# amph-1 (Amphiphysin-like lipid raft protein), Neurospora crassa

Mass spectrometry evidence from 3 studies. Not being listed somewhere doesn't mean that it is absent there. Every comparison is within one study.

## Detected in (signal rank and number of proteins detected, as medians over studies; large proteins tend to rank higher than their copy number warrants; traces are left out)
• conidia	no. 870 of 3600 (1 study)
• mycelium	no. 1300 of 3600 (1 study)
• cultured cells	no. 1700 of 3200 (2 studies, 1700 to 1800)